## Whole-cell proteome of human neural stem cells (1 to 256 of 10017)

Human neural stem cell cultures, sampled at day 15, were lysed whole and analysed by label-free data-independent mass spectrometry. This unfractionated input is the reference for nuclear and cytosolic fractions prepared from the same cells in a study of cytoskeletal proteins, such as MAP1B, that act in the nucleus.

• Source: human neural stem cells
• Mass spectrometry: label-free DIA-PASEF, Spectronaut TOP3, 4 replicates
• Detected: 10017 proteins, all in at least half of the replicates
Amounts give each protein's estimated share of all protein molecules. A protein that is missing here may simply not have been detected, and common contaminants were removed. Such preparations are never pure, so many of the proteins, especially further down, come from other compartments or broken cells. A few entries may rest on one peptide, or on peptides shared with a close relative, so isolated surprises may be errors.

• TUBB4B [P68371] | 0.55%
• PDIA3 [P30101] | 0.39%
• TUBB [P07437] | 0.39%
• ENO1 [P06733] | 0.38%
• PRDX6 [P30041] | 0.35%
• HNRNPK [P61978] | 0.35%
• VIM [P08670] | 0.32%
• LDHB [P07195] | 0.31%
• H1-4 [P10412] | 0.3%
• ATP5F1A [P25705] | 0.29%
• RPL18 [Q07020] | 0.28%
• NPM1 [P06748] | 0.28%
• HSP90AB1 [P08238] | 0.27%
• GAPDH [P04406] | 0.27%
• ATP5F1B [P06576] | 0.26%
• HSPD1 [P10809] | 0.26%
• RPS13 [P62277] | 0.26%
• PCBP2 [Q15366] | 0.25%
• YWHAE [P62258] | 0.25%
• TUBB2B [Q9BVA1] | 0.25%
• RPS25 [P62851] | 0.25%
• RPS2 [P15880] | 0.25%
• HSPA8 [P11142] | 0.25%
• RPS3 [P23396] | 0.25%
• PPIA [P62937] | 0.24%
• TPI1 [P60174] | 0.24%
• HSPA5 [P11021] | 0.24%
• MARCKSL1 [P49006] | 0.23%
• NCL [P19338] | 0.23%
• RPL4 [P36578] | 0.23%
• TPM1 [P09493] | 0.23%
• HNRNPD [Q14103] | 0.22%
• RPS18 [P62269] | 0.22%
• PKM [P14618] | 0.22%
• NASP [P49321] | 0.22%
• HNRNPM [P52272] | 0.21%
• RAN [P62826] | 0.21%
• YWHAZ [P63104] | 0.21%
• H1-2 [P16403] | 0.21%
• PCBP1 [Q15365] | 0.21%
• MDH1 [P40925] | 0.2%
• SERPINH1 [P50454] | 0.2%
• PTMA [P06454] | 0.19%
• H1-5 [P16401] | 0.19%
• LIN28A [Q9H9Z2] | 0.19%
• H1-10 [Q92522] | 0.19%
• PRDX3 [P30048] | 0.19%
• HSP90B1 [P14625] | 0.18%
• RPL31 [P62899] | 0.18%
• FSCN1 [Q16658] | 0.18%
• RPL6 [Q02878] | 0.18%
• RPSA [P08865] | 0.18%
• ANP32A [P39687] | 0.18%
• RPS7 [P62081] | 0.18%
• RPS19 [P39019] | 0.17%
• RPS6 [P62753] | 0.17%
• GSTP1 [P09211] | 0.17%
• PGK1 [P00558] | 0.17%
• MARCKS [P29966] | 0.16%
• ACTB [P60709] | 0.16%
• CCT3 [P49368] | 0.16%
• RPL13 [P26373] | 0.16%
• HNRNPU [Q00839] | 0.16%
• HSP90AA4P [Q58FG1] | 0.16%
• CCT8 [P50990] | 0.16%
• YWHAQ [P27348] | 0.16%
• RPL18A [Q02543] | 0.16%
• RPS9 [P46781] | 0.16%
• PFN1 [P07737] | 0.16%
• RACK1 [P63244] | 0.16%
• RPS8 [P62241] | 0.15%
• XRCC6 [P12956] | 0.15%
• FUBP1 [Q96AE4] | 0.15%
• XRCC5 [P13010] | 0.15%
• PRDX2 [P32119] | 0.15%
• RPS14 [P62263] | 0.15%
• MDH2 [P40926] | 0.15%
• CLIC1 [O00299] | 0.15%
• CALR [P27797] | 0.15%
• NES [P48681] | 0.15%
• RPS4X [P62701] | 0.15%
• HNRNPA2B1 [P22626] | 0.15%
• RPL7 [P18124] | 0.15%
• CNN3 [Q15417] | 0.15%
• RPL23A [P62750] | 0.14%
• PAFAH1B3 [Q15102] | 0.14%
• FLNA [P21333] | 0.14%
• HMGB2 [P26583] | 0.14%
• PHGDH [O43175] | 0.14%
• RPS20 [P60866] | 0.14%
• LMNB1 [P20700] | 0.14%
• DPYSL3 [Q14195] | 0.14%
• ACAT2 [Q9BWD1] | 0.14%
• RPS15A [P62244] | 0.14%
• SLC25A3 [Q00325] | 0.14%
• IDH1 [O75874] | 0.14%
• VCL [P18206] | 0.13%
• KPNB1 [Q14974] | 0.13%
• HSP90AA1 [P07900] | 0.13%
• EEF1G [P26641] | 0.13%
• RPL7A [P62424] | 0.13%
• GANAB [Q14697] | 0.13%
• PHB1 [P35232] | 0.12%
• PAICS [P22234] | 0.12%
• HSPA9 [P38646] | 0.12%
• RPLP2 [P05387] | 0.12%
• NAP1L1 [P55209] | 0.12%
• EEF2 [P13639] | 0.12%
• CFL1 [P23528] | 0.12%
• PDIA4 [P13667] | 0.12%
• HNRNPH1 [P31943] | 0.12%
• ERP29 [P30040] | 0.12%
• KATNAL2 [Q8IYT4] | 0.12%
• RPS16 [P62249] | 0.12%
• RPL22 [P35268] | 0.12%
• SFPQ [P23246] | 0.12%
• RPL14 [P50914] | 0.12%
• RPL15 [P61313] | 0.12%
• PPIB [P23284] | 0.12%
• ALDOA [P04075] | 0.12%
• DPYSL2 [Q16555] | 0.12%
• TRIM28 [Q13263] | 0.12%
• BASP1 [P80723] | 0.12%
• FASN [P49327] | 0.12%
• PDIA6 [Q15084] | 0.12%
• MIF [P14174] | 0.12%
• RPS3A [P61247] | 0.11%
• YWHAB [P31946] | 0.11%
• RPL24 [P83731] | 0.11%
• ILF3 [Q12906] | 0.11%
• IGF2BP1 [Q9NZI8] | 0.11%
• PTBP1 [P26599] | 0.11%
• CCT2 [P78371] | 0.11%
• RPL10A [P62906] | 0.11%
• UBA1 [P22314] | 0.11%
• CALD1 [Q05682] | 0.11%
• SET [Q01105] | 0.11%
• RPL38 [P63173] | 0.11%
• HSP90AB4P [Q58FF6] | 0.11%
• CSE1L [P55060] | 0.11%
• H4C1 [P62805] | 0.11%
• MATR3 [P43243] | 0.11%
• KRT8 [P05787] | 0.11%
• RPL29 [P47914] | 0.11%
• FDFT1 [P37268] | 0.1%
• GLO1 [Q04760] | 0.1%
• MT-CO2 [P00403] | 0.1%
• TUFM [P49411] | 0.1%
• EEF1D [P29692] | 0.1%
• VCP [P55072] | 0.1%
• APEX1 [P27695] | 0.1%
• PHB2 [Q99623] | 0.1%
• CCT4 [P50991] | 0.1%
• RPL30 [P62888] | 0.1%
• ACTBL2 [Q562R1] | 0.1%
• RPL23 [P62829] | 0.1%
• YWHAG [P61981] | 0.1%
• AHCY [P23526] | 0.1%
• ADH5 [P11766] | 0.1%
• RPL11 [P62913] | 0.097%
• RPL35A [P18077] | 0.096%
• YBX1 [P67809] | 0.096%
• ARF4 [P18085] | 0.095%
• PGRMC1 [O00264] | 0.095%
• EIF4A1 [P60842] | 0.095%
• PRDX1 [Q06830] | 0.094%
• RPL28 [P46779] | 0.094%
• KHSRP [Q92945] | 0.094%
• STIP1 [P31948] | 0.093%
• RCC2 [Q9P258] | 0.093%
• PGD [P52209] | 0.093%
• HMGB3 [O15347] | 0.092%
• ALDH2 [P05091] | 0.092%
• CS [O75390] | 0.092%
• FKBP3 [Q00688] | 0.091%
• RANBP1 [P43487] | 0.091%
• PCNA [P12004] | 0.09%
• PRKCSH [P14314] | 0.09%
• CCT6A [P40227] | 0.089%
• C1QBP [Q07021] | 0.089%
• RPL17 [P18621] | 0.089%
• MCM6 [Q14566] | 0.089%
• RUVBL1 [Q9Y265] | 0.089%
• RPL12 [P30050] | 0.089%
• BSG [P35613] | 0.089%
• SRSF1 [Q07955] | 0.088%
• RPN1 [P04843] | 0.088%
• MCM3 [P25205] | 0.088%
• MCM7 [P33993] | 0.088%
• PA2G4 [Q9UQ80] | 0.087%
• RCN1 [Q15293] | 0.087%
• PSMA6 [P60900] | 0.087%
• PSMA1 [P25786] | 0.087%
• PSAT1 [Q9Y617] | 0.086%
• RPL5 [P46777] | 0.086%
• MCM2 [P49736] | 0.086%
• VDAC2 [P45880] | 0.085%
• KRT18 [P05783] | 0.085%
• GLOD4 [Q9HC38] | 0.085%
• TKT [P29401] | 0.085%
• PGAM1 [P18669] | 0.084%
• HYOU1 [Q9Y4L1] | 0.084%
• RPL36 [Q9Y3U8] | 0.084%
• CAND1 [Q86VP6] | 0.083%
• DDOST [P39656] | 0.083%
• PARP1 [P09874] | 0.083%
• H1-3 [P16402] | 0.082%
• LRPPRC [P42704] | 0.082%
• EIF4H [Q15056] | 0.082%
• ATP5F1C [P36542] | 0.082%
• MAPRE1 [Q15691] | 0.082%
• RPS17 [P08708] | 0.082%
• RUVBL2 [Q9Y230] | 0.082%
• TUBA8 [Q9NY65] | 0.081%
• HSPE1 [P61604] | 0.081%
• GOT2 [P00505] | 0.081%
• SF3B3 [Q15393] | 0.08%
• RPL3 [P39023] | 0.08%
• SF3B2 [Q13435] | 0.08%
• CYB5B [O43169] | 0.08%
• CALU [O43852] | 0.079%
• CRABP1 [P29762] | 0.079%
• RPL9 [P32969] | 0.079%
• CANX [P27824] | 0.078%
• GTF2I [P78347] | 0.078%
• CAP1 [Q01518] | 0.078%
• H1-1 [Q02539] | 0.078%
• PRKDC [P78527] | 0.077%
• GDI2 [P50395] | 0.077%
• FKBP4 [Q02790] | 0.077%
• TPM4 [P67936] | 0.077%
• DYNC1H1 [Q14204] | 0.076%
• DBN1 [Q16643] | 0.076%
• SUB1 [P53999] | 0.075%
• TCP1 [P17987] | 0.075%
• SEPTIN7 [Q16181] | 0.075%
• PTGES3 [Q15185] | 0.075%
• ATP2A2 [P16615] | 0.075%
• CAPZA1 [P52907] | 0.075%
• TAGLN [Q01995] | 0.075%
• SRP14 [P37108] | 0.075%
• P4HB [P07237] | 0.074%
• SSB [P05455] | 0.073%
• ZNF140 [P52738] | 0.073%
• DHX9 [Q08211] | 0.073%
• YWHAH [Q04917] | 0.073%
• ALDH7A1 [P49419] | 0.073%
• RPS11 [P62280] | 0.073%
• FH [P07954] | 0.073%
• UGDH [O60701] | 0.072%
• RPL26 [P61254] | 0.072%
• DPYSL5 [Q9BPU6] | 0.072%
• ATP5MG [O75964] | 0.072%
• NONO [Q15233] | 0.071%
• TRAP1 [Q12931] | 0.071%
• ANXA5 [P08758] | 0.071%

Tubulins, glycolytic enzymes, chaperones, ribosomal proteins and vimentin are among the most abundant proteins. LIN28A ranks high, consistent with early, stem-cell-derived neural progenitors.